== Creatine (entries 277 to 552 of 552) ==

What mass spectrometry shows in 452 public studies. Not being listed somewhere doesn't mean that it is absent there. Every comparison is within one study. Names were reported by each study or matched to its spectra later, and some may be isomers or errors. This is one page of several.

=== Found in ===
• blood serum (Mus musculus with Clostridium sporogenes): 1 study
• blood serum (Mus musculus with Anaerostipes sp.): 1 study
• blood serum (Mus musculus with Citrobacter portucalensis): 1 study
• urine (Mus musculus with Bacteroides thetaiotaomicron with Collinsella aerofaciens with Eubacterium rectale with Parabacteroides distasonis with Edwardsiella tarda): 1 study
• urine (Mus musculus with Bacteroides thetaiotaomicron with Collinsella aerofaciens with Eubacterium rectale with Parabacteroides distasonis with Edwardsiella tarda with Clostridium sporogenes): 1 study
• urine (Mus musculus with Bacteroides thetaiotaomicron): 1 study
• urine (Mus musculus with Anaerostipes sp.): 1 study
• urine (Mus musculus with Citrobacter portucalensis): 1 study
• blood plasma (Mus musculus with Plasmodium chabaudi): 1 study
• podocytes (Mus musculus): 1 study
• retinal pigment epithelium (Mus musculus): 1 study
• macrophages (Mus musculus): 1 study
• macrophages (Mus musculus with Homo sapiens): 1 study
• peritoneal macrophages (Mus musculus with Homo sapiens): 1 study
• duodenum (Mus musculus): 1 study
• skeletal muscle (tibialis anterior) (Mus musculus): 1 study
• skeletal muscle (upper arm) (Mus musculus): 1 study
• 4T1 cells (Mus musculus): 1 study
• cecum (Mus musculus with Escherichia coli): 1 study
• hematopoietic stem and progenitor cells (Mus musculus): 1 study
• tumor-infiltrating neutrophils (Mus musculus): 1 study
• cecum (Mus musculus with microbial community): 1 study
• intestinal epithelial cells (Mus musculus): 1 study
• Fh1fl/fl cells (Mus musculus): 1 study
• Fh1-/- cells (Mus musculus): 1 study
• kidney epithelial cells (Mus musculus): 1 study
• mesenchymal stem cells (Mus musculus): 1 study
• spleen B cells (Mus musculus): 1 study
• hypothalamus neurons (Mus musculus): 1 study
• lung airways (Mus musculus): 1 study
• tumor-associated myeloid cells (Mus musculus): 1 study
• cecal contents (Mus musculus with Eggerthella lenta): 1 study
• large intestine contents (Mus musculus): 1 study
• large intestine contents (Mus musculus with Eggerthella lenta): 1 study
• small intestine contents (Mus musculus with Eggerthella lenta): 1 study
• choroid plexus (Mus musculus): 1 study
• peripheral blood mononuclear cells (Mus musculus): 1 study
• spleen macrophages (Mus musculus): 1 study
• liver macrophages (Mus musculus): 1 study
• dorsal root ganglion (Mus musculus): 1 study
• cultured kidney cells (Mus musculus): 1 study
• fetal brain (Mus musculus): 1 study
• fetal heart (Mus musculus): 1 study
• fetal liver (Mus musculus): 1 study
• HY19636 cells (Mus musculus): 1 study
• MEL cells (Mus musculus): 1 study
• erythroid progenitor cells (Mus musculus): 1 study
• small intestine (Mus musculus): 1 study
• embryonic liver (Mus musculus): 1 study
• embryonic cerebrospinal fluid (Mus musculus): 1 study
• colon mucosa (Mus musculus): 1 study
• extraocular muscle (Mus musculus): 1 study
• CAR-T cells (Mus musculus): 1 study
• CD8 CAR-T cells (Mus musculus): 1 study
• bladder (Mus musculus): 1 study
• pancreas (Mus musculus): 1 study
• thymus (Mus musculus): 1 study
• tongue (Mus musculus): 1 study
• microglia (Mus musculus): 1 study
• stomach contents (Mus musculus): 1 study
• proximal small intestine contents (Mus musculus): 1 study
• mid small intestine contents (Mus musculus): 1 study
• distal small intestine contents (Mus musculus): 1 study
• white adipose tissue (Mus musculus): 1 study
• amygdala (Mus musculus): 1 study
• feces (Mus musculus with Limosilactobacillus reuteri): 1 study
• bronchoalveolar lavage fluid (Mus musculus): 1 study
• bone marrow-derived macrophages (Mus musculus with Escherichia coli): 1 study
• Pfa1 cells (Mus musculus): 1 study
• extensor digitorum longus muscle (Mus musculus): 1 study
• lung tumor-derived cell lines (Mus musculus): 1 study
• MPNST cell lines (Mus musculus): 1 study
• 3T3-L1 cells (Mus musculus): 1 study
• HY15549 cells (Mus musculus): 1 study
• astrocytes (Mus musculus): 1 study
• portal vein plasma (Mus musculus): 1 study
• small cell lung cancer cells (Mus musculus): 1 study
• T cells (Mus musculus): 1 study
• splenic Tfh cells (Mus musculus): 1 study
• skeletal muscle (Oryctolagus cuniculus): 1 study
• rumen fluid (Ovis aries): 1 study
• red blood cells (Plasmodium falciparum with Homo sapiens): 1 study
• infected red blood cells (Plasmodium falciparum): 1 study
• cultured cells (Prochlorococcus marinus): 1 study
• cultured cells (Prochlorococcus marinus with Prochlorococcus phage P-SSP7): 1 study
• fruit (Prunus armeniaca): 1 study
• blood serum (Rattus norvegicus): 1 study
• placenta (Rattus norvegicus): 1 study
• brain (Rattus norvegicus): 1 study
• retina (Rattus norvegicus): 1 study
• cortex (Rattus norvegicus): 1 study
• gastrocnemius muscle (Rattus norvegicus): 1 study
• skeletal muscle (vastus lateralis) (Rattus norvegicus): 1 study
• heart (Rattus norvegicus): 1 study
• kidney (Rattus norvegicus): 1 study
• adrenal gland (Rattus norvegicus): 1 study
• colon (Rattus norvegicus): 1 study
• spleen (Rattus norvegicus): 1 study
• ovary (Rattus norvegicus): 1 study
• small intestine (Rattus norvegicus): 1 study
• brown adipose tissue (Rattus norvegicus): 1 study
• white adipose tissue (Rattus norvegicus): 1 study
• vena cava (Rattus norvegicus): 1 study
• cerebrospinal fluid (Rattus norvegicus): 1 study
• cerebral cortex (Rattus norvegicus): 1 study
• pelvic floor muscle (Rattus sp.): 1 study
• cultured cells (Saccharomyces cerevisiae): 1 study
• blood plasma (Sorex araneus): 1 study
• whole animal (Squamata): 1 study
• blood plasma (Tamiasciurus hudsonicus): 1 study
• tachyzoites (Toxoplasma gondii): 1 study
• bradyzoite tissue cysts (Toxoplasma gondii): 1 study
• flag leaf (Triticum aestivum): 1 study
• cultured cells (Trypanosoma brucei brucei): 1 study
• cultured cells (Veillonella parvula): 1 study
• V1 blastomere of 8-cell embryo (Xenopus laevis): 1 study
• tadpole (Xenopus tropicalis): 1 study
• tail (Xenopus tropicalis): 1 study
• whole tadpole (Xenopus tropicalis): 1 study
• gut (microbial community with Mus musculus): 1 study
• small intestine contents (microbial community with Mus musculus): 1 study
• cecal contents (microbial community with Mus musculus): 1 study
• dental plaque (microbial community with Homo sapiens): 1 study
• open ocean surface seawater (microbial community): 1 study
• small intestine lumen (microbial community with Homo sapiens): 1 study
• stool (microbial community with Homo sapiens): 1 study
• lake water (microbial community): 1 study
• open ocean seawater (microbial community): 1 study
• coastal seawater (microbial community): 1 study
• surface seawater (microbial community): 1 study
• deep chlorophyll maximum (microbial community): 1 study
• oceanic water column (microbial community): 1 study
• cooked minced meat (food metagenome): 1 study

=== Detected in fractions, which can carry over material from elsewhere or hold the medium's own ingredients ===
• culture medium (Mus musculus): 3 studies
• culture medium (Homo sapiens): 2 studies
• cultured cells, culture medium (Acutalibacter muris): 1 study
• cultured cells, culture medium (Akkermansia muciniphila): 1 study
• cultured cells, culture medium (Bacteroides caecimuris): 1 study
• cultured cells, culture medium (Bifidobacterium animalis): 1 study
• cultured cells, culture medium (Blautia coccoides): 1 study
• cultured cells, culture medium (Clostridium innocuum): 1 study
• cultured cells, culture medium (Enterocloster clostridioformis): 1 study
• cultured cells, culture medium (Enterococcus faecalis): 1 study
• cultured cells, ethyl acetate extract of culture broth (Escherichia coli): 1 study
• cultured cells, culture medium (Flavonifractor plautii): 1 study
• breast milk, fat fraction (Homo sapiens): 1 study
• breast milk, skim fraction (Homo sapiens): 1 study
• HT-29 cells, culture medium (Homo sapiens): 1 study
• Caco-2 cells, culture medium (Homo sapiens): 1 study
• cardiac fibroblasts, culture medium (Homo sapiens): 1 study
• CAR-T cells, culture medium (Homo sapiens): 1 study
• erythrocyte culture medium, culture medium (Homo sapiens): 1 study
• erythrocyte culture medium, culture medium (Homo sapiens with Babesia divergens): 1 study
• lymphoblastoid cell lines, culture medium (Homo sapiens): 1 study
• neural progenitor cells, culture medium (Homo sapiens): 1 study
• cultured cells, culture medium (Limosilactobacillus reuteri): 1 study
• cultured cells, culture medium (Muribaculum intestinale): 1 study
• heart interstitial fluid, interstitial fluid (Mus musculus): 1 study
• kidney interstitial fluid, interstitial fluid (Mus musculus): 1 study
• liver interstitial fluid, interstitial fluid (Mus musculus): 1 study
• lung interstitial fluid, interstitial fluid (Mus musculus): 1 study
• mesenchymal stem cells, cytosol (Mus musculus): 1 study
• mesenchymal stem cells, mitochondria (Mus musculus): 1 study
• cultured cells, culture medium (Turicimonas muris): 1 study
• cultured cells, culture medium (Veillonella parvula): 1 study
• surface seawater, particulate matter (microbial community): 1 study
• reactor water, culture medium (microbial community): 1 study

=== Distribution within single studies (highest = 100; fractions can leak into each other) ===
• Mus musculus: heart 100, kidney 22, lung 20, liver 14
• Mus musculus: heart interstitial fluid interstitial fluid 100, kidney interstitial fluid interstitial fluid 24, lung interstitial fluid interstitial fluid 24, liver interstitial fluid interstitial fluid 16

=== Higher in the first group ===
• human A375 melanoma cells | ranolazine vs no ranolazine in vemurafenib-resistant cells | 1.9× (n=4)
• blood plasma of Malian individuals infected with Plasmodium falciparum | febrile malaria in transmission season vs asymptomatic infection at end of dry season | 1.9× (n=12)
• serum of pet dogs | diabetic vs healthy, both fasted | 3.5× (n=9)
• serum of adult mice | fasted vs fed in TgL mice after tamoxifen | 1.6× (n=4)
• bone marrow-derived macrophages from C57BL/6J mice | IL-4 (20 ng/ml, 16 h) vs untreated, in wild-type | 3.6× (n=4)
• bone marrow-derived macrophages differentiated in culture from mice | heat-killed vs live E. coli (6 h), wild type | 2× (n=7)
• in vitro differentiated CD4+ T cells from wild-type C57BL/6 mice | Th17 conditions vs no added cytokines, wild type | 3.3× (n=3)
• cecal contents of adult C57BL/6 mice | streptomycin treatment vs untreated | 5.2× (n=4)
• cecal contents of 129S6/SvEvTac mice | high-fat diet (placebo water) vs chow diet | 5.2× (n=4)
• cecal contents of 129S1/SvImJ mice | metronidazole vs placebo, both on high-fat diet | 5.9× (n=4)
• cecal contents of 129S1/SvImJ mice | vancomycin vs placebo, both on high-fat diet | 3.4× (n=4)
• cecal contents of C57BL/6J mice | metronidazole vs placebo, both on high-fat diet | 12× (n=4)
• cecal contents of C57BL/6J mice | vancomycin vs placebo, both on high-fat diet | 6.8× (n=4)
• cecal contents of C57BL/6 mice | DSS colitis (1.5% DSS for 5 days) vs control | 2.6× (n=5)
• cecum content of 12-week-old mice | simplified microbiota colonization vs germ-free | 4.5× (n=8)
• luminal contents of the cecum of C57BL/6 mice | amoxicillin vs vehicle | 2.1× (n=6)
• cecal contents of BALB/c mice colonized with a 14-member synthetic human gut microbiota vs cecal contents of germ-free BALB/c mice | 14SM colonization vs germ-free, both on fiber-rich diet | 2.3× (n=4)
• spent culture medium of Veillonella parvula grown anaerobically in SK medium | lactate plus nitrate vs nitrate alone | 1.8× (n=3)
• human stool samples | Crohn's disease vs non-IBD controls | 4.9× (n=56)
• feces of female C57BL/6J mice bearing subcutaneous tumors | high-cellulose purified diet vs low-fiber purified diet, both with anti-PD-1 | 7.9× (n=6)
• feces of female C57BL/6J mice bearing subcutaneous tumors | high-cellulose purified diet with 1.9% inulin vs low-fiber purified diet, both with anti-PD-1 | 3.6× (n=6)
• feces of female C57BL/6J mice bearing subcutaneous tumors | high-cellulose purified diet with 8% inulin vs low-fiber purified diet, both with anti-PD-1 | 7.2× (n=6)
• neurosphere cultures of primary glioblastoma cells from mice | mutant IDH1 (NPAI) vs NPA | 4.8× (n=4)
• human HTR-8/SVneo trophoblast cells | DCVC (6 h) vs untreated | 1.7× (n=5)
• human HTR-8/SVneo trophoblast cells | DCVC (12 h) vs untreated | 1.6× (n=5)
• mouse HY15549 iSNAT2 KPC pancreatic cancer cells (endogenous Slc38a2 deleted, dox-inducible human SLC38A2) | SNAT2 knockout (no doxycycline) vs SNAT2 re-expressed (doxycycline) | 3.2× (n=5)
• iPSC-derived forebrain excitatory neurons differentiated in culture for 4 weeks | Fragile X syndrome vs CRISPR-corrected isogenic control | 1.9× (n=5)
• human K562 cells cultured in RPMI | 100 nM folic acid vs 2,000 nM folic acid (6 days) | 3× (n=4)
• human K562 cells | SHIN1 (1.25 uM, 48 h) vs vehicle, both in 2000 nM folic acid | 2.9× (n=3)
• human K562 cells | 100 nM folic acid for 4 days vs 2,000 nM folic acid | 2.4× (n=4)
• human K562 cells | 100 nM folic acid for 8 days vs 2,000 nM folic acid | 4.9× (n=3)
• human K562 cells | 100 nM vs 2000 nM folic acid for 6 days, both with vehicle | 1.7× (n=4)
• kidney of adult male C57BL/6 mice 21 days after unilateral renal surgery | ischemia-reperfusion injury vs sham | 2.8× (n=4)
• liver of adult mice | 11 Gy irradiation vs no irradiation, both after iron dextran infusion | 1.7× (n=5)
• liver of adult male C57BL/6 mice | daytime feeding vs night feeding, collected at ZT23 | 1.6× (n=3)
• resected lung tumours from patients with lung cancer | squamous cell carcinoma vs adenocarcinoma | 1.8× (n=16)
• mouse erythroleukemia (MEL) cells | SHIN1 (1.25 uM) vs vehicle, both in 2000 nM folic acid | 1.8× (n=3)
• mouse erythroleukemia (MEL) cells in culture | 100 nM folic acid for 2 days vs 2,000 nM folic acid | 1.5× (n=4)
• mouse erythroleukemia (MEL) cells in culture | 100 nM folic acid for 4 days vs 2,000 nM folic acid | 1.9× (n=4)
• mouse erythroleukemia (MEL) cells in culture | 100 nM folic acid for 6 days vs 2,000 nM folic acid | 2.1× (n=3)
• mouse erythroleukemia (MEL) cells in culture | 100 nM folic acid for 8 days vs 2,000 nM folic acid | 2.1× (n=3)
• neutrophils isolated from human blood | severe vs mild COVID-19 | 1.7× (n=26)
• red blood cells of mice | 11 Gy irradiation vs not irradiated, after iron dextran infusion | 1.8× (n=5)
• spleen of mice | 8 Gy irradiation vs not irradiated, both saline-infused | 1.6× (n=4)
• spleen of mice | 7 Gy irradiation vs not irradiated, both iron-infused | 2× (n=5)
• spleen of mice | 9 Gy irradiation vs not irradiated, both iron-infused | 1.6× (n=5)
• spleen of mice | 10 Gy irradiation vs not irradiated, both iron-infused | 2× (n=5)
• spleen of mice | 11 Gy irradiation vs not irradiated, both iron-infused | 1.9× (n=5)
• particulate matter collected on 0.2 µm filters from surface seawater off Hawai'i Island | geothermally impacted station 2 vs station 4 | 6.6× (n=3)
• Toxoplasma gondii tachyzoites grown in human myotube cultures and filter-purified | sodium fluoroacetate (500 µM, 3 d) vs solvent control | 5.2× (n=3)
• urine of patients with lung cancer | last week before death vs more than 12 weeks before death | 5.3× (n=26)
• urine of patients with lung cancer | 2 weeks before death vs more than 12 weeks before death | 4.1× (n=18)
• urine of patients with lung cancer | 3 weeks before death vs more than 12 weeks before death | 2.8× (n=12)

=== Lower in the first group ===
• mouse 3T3-L1 cells | MDI differentiation day 2 vs undifferentiated | 1.6× (n=3)
• plasma of fasted young adult female mice of the Snell line | Snell dwarf vs normal | 1.8× (n=8)
• plasma of fasted young adult male mice of the global GHR knockout line | GHR knockout vs wild type | 1.7× (n=6)
• plasma of fasted young adult male mice of the Snell line | Snell dwarf vs normal | 2.1× (n=6)
• blood plasma of male C57BL/6 mice | high-fat diet for 10 weeks vs chow diet, both in adult mice | 2.1× (n=10)
• anterior midshaft tibial cortical bone of human female body donors | skeletonised bone after 219-872 days outdoors vs fresh bone before placement | 110× (n=4)
• bone marrow-derived macrophages from mice | killed Citrobacter rodentium (4 h) vs untreated | 1.9× (n=4)
• bronchoalveolar lavage fluid of adult male C57BL/6 mice | bleomycin (4 weeks) vs saline | 1.8× (n=6)
• cecal contents of adult male Swiss Webster mice | conventional microbiota vs germ-free | 2.4× (n=3)
• cecum content of 12-week-old mice | SPF microbiota colonization vs germ-free | 4.9× (n=7)
• cecal contents of mice | 36 °C vs 22 °C ambient temperature for 7 days | 1.9× (n=10)
• cecal contents of germ-free BALB/c mice | fiber-rich vs fiber-free diet, both germ-free | 2.8× (n=4)
• fresh cerebrospinal fluid of CD-1 mice vs fresh cerebrospinal fluid of adult CD-1 mice | embryonic (E14.5) CSF vs adult female CSF, both fresh | 2.3× (n=4)
• fresh cerebrospinal fluid of CD-1 mice vs fresh cerebrospinal fluid of adult CD-1 mice | embryonic (E14.5) CSF vs adult male CSF, both fresh | 2.4× (n=4)
• frozen cerebrospinal fluid of CD-1 mice vs frozen cerebrospinal fluid of adult CD-1 mice | embryonic (E14.5) CSF vs adult female CSF, both frozen | 1.9× (n=4)
• frozen cerebrospinal fluid of CD-1 mice vs frozen cerebrospinal fluid of adult CD-1 mice | embryonic (E14.5) CSF vs adult male CSF, both frozen | 2.2× (n=4)
• human cultured cells stably transduced with lentivirus | Noxa knockdown vs control lentivirus | 1.7× (n=3)
• feces of germ-free C57BL/6 mice | Bacteroides acidifaciens colonization vs germ-free | 3× (n=4)
• feces of germ-free C57BL/6 mice | Escherichia coli colonization vs germ-free | 3× (n=3)
• feces of adult male Swiss Webster mice | conventional microbiota vs germ-free | 4.7× (n=3)
• feces of adult male Swiss Webster mice | Clostridium sporogenes mono-colonization vs germ-free | 1.7× (n=4)
• feces of mice | acute 5% CCl4 (single dose) vs olive oil control | 2.5× (n=6)
• feces of infants and young children | age 24 months vs birth | 14× (n=40)
• feces of 8-week-old male C57BL/6 mice | DSS plus GOS and L. reuteri vs DSS alone | 4.1× (n=6)
• feces of adult male C57BL/6 mice | specific pathogen free microbiota vs germ-free | 5.5× (n=6)
• cultured human fibroblasts from patients | 5 days low serum vs standard culture, patient fibroblasts | 1.6× (n=7)
• human HCT-116 colorectal cancer cells, aqueous-phase metabolite extract | hypoxia (2% O2) vs normoxia (21% O2) | 2.7× (n=10)
• human HCT-116 colorectal cancer cells, aqueous-phase metabolite extract | anoxia (0.1% O2) vs normoxia (21% O2) | 1.7× (n=10)
• human MCF7 breast cancer cells with PIK3CA | PIK3CA E545K mutant vs wild type | 1.9× (n=5)
• human MDA-MB-231 breast cancer cells | hSPAR overexpression vs empty vector | 2.1× (n=3)
• human MDA-MB-231 breast cancer cells | hSPAR-C overexpression vs empty vector | 2.4× (n=3)
• Pfa1 mouse embryonic fibroblast cells | tamoxifen-induced GPX4 knockout (48 h) vs untreated | 2.2× (n=5)
• human A+ erythrocyte cultures (pellets) | Babesia divergens infection vs uninfected | 1.8× (n=5)
• particulate matter from incubated surface seawater microbial community, western Antarctic Peninsula | 3 °C and salinity 21 vs 0 °C and salinity 35 | 3.9× (n=3)
• suspended particulate matter from the North Pacific Subtropical Gyre collected on 0.2 um filters | anticyclonic vs cyclonic eddy center, 10 m above deep chlorophyll maximum | 3.1× (n=3)
• suspended particulate matter from the North Pacific Subtropical Gyre collected on 0.2 um filters | anticyclonic vs cyclonic eddy center, 20 m above deep chlorophyll maximum | 8.9× (n=3)
• suspended particulate matter from the North Pacific Subtropical Gyre collected on 0.2 um filters | anticyclonic vs cyclonic eddy center, 10 m below deep chlorophyll maximum | 3.5× (n=3)
• small cell lung cancer cells derived from Rb1/Trp53 floxed (RP) mouse tumours | ASCL1-high neuroendocrine floaters vs ASCL1-low non-neuroendocrine stickers | 2.8× (n=10)
• spleen of aged C57BL/6 mice | Berkeley sickle cell disease model vs wild type | 1.9× (n=8)
• spleen of aged C57BL/6 mice | HbbTh3/+ beta-thalassemia model vs wild type | 1.5× (n=9)
• urine of adult male Swiss Webster mice | Clostridium sporogenes mono-colonization vs germ-free | 4.4× (n=3)

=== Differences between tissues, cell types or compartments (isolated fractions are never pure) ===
• Mus musculus | kidney vs liver | 3.8× higher (n=3)
• Mus musculus | kidney vs liver | 2.7× higher (n=3)
• Mus musculus | kidney vs heart | 6.1× lower (n=8)
• Mus musculus interstitial fluid | kidney vs heart interstitial fluid | 5.3× lower (n=8)
• Mus musculus | liver vs kidney, both saline-treated | 1.6× lower (n=5)
• Mus musculus | liver vs kidney | 3.7× lower (n=3)
• Mus musculus | liver vs heart | 8.6× lower (n=8)
• Mus musculus interstitial fluid | liver vs heart interstitial fluid | 8.9× lower (n=8)
• Mus musculus | lung vs heart | 4.8× lower (n=7)
• Mus musculus interstitial fluid | lung vs heart interstitial fluid | 3× lower (n=8)
• particulate matter from sea-ice meltwater near Palmer Station, western Antarctic Peninsula vs particulate matter from surface seawater near Palmer Station, western Antarctic Peninsula | sea-ice meltwater vs seawater | 2.4× lower (n=3)
• suspended particulate matter from the North Pacific Subtropical Gyre collected on 0.2 um filters | 175 m vs deep chlorophyll maximum | 4.2× lower (n=33)
• Homo sapiens | CNS vs spleen, on copper replete diet | 1.8× higher (n=6)